== wago-1 (Argonaute protein wago-1), Caenorhabditis elegans ==

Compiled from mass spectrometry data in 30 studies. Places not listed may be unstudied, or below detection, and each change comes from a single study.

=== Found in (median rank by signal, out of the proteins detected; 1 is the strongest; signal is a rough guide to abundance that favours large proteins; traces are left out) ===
• gonad; rank 200 of 2500 (1 study)
• whole animal; rank 340 of 4700 (4 studies, 230 to 430)
• gravid adult; rank 370 of 3400 (1 study)
• young adult; rank 450 of 3000 (4 studies, 250 to 1200)
• germline; rank 230 of 720 (1 study)
• whole body; rank 800 of 5100 (9 studies, middle half 550 to 1000)
• L4 larva; rank 940 of 6000 (1 study)
• whole organism; rank 920 of 4100 (6 studies, 360 to 1600)
• adult worm; rank 920 of 2100 (1 study)
• larva; rank 1700 of 3300 (1 study)
• dauer larva; rank 1600 of 3100 (1 study)

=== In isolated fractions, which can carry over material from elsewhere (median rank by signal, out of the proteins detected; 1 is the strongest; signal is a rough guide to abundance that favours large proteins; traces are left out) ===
• whole animal, insoluble fraction; rank 1100 of 3900 (1 study)
• whole-animal lysate, soluble fraction; rank 1100 of 4000 (1 study)
• L4 larva, mitochondria; rank 1400 of 5900 (1 study)

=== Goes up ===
• single whole adult Caenorhabditis elegans worms; adult day 10 vs adult day 5: 1.7-fold (n=10)
• whole adult C. elegans worms; day 5 vs day 1 of adulthood, wild type: 1.6-fold (n=4)

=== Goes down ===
• single whole adult Caenorhabditis elegans worms; adult day 5 vs adult day 1: 1.5-fold (n=11)
• insoluble protein aggregates from Caenorhabditis elegans; day 6 vs day 0, wild type: 2.3-fold (n=3)
• whole adult C. elegans worms; daf-2(e1370) vs wild type, both at day 15 of adulthood: 1.6-fold (n=4)

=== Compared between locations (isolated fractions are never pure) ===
• Caenorhabditis elegans; gonad vs intestine, single-worm tissue: 11-fold higher (n=6)
• Caenorhabditis elegans; gonad vs intestine, tissue pooled from five worms: 11-fold higher (n=4)
• Caenorhabditis elegans; gonad vs intestine: 91-fold higher (n=3)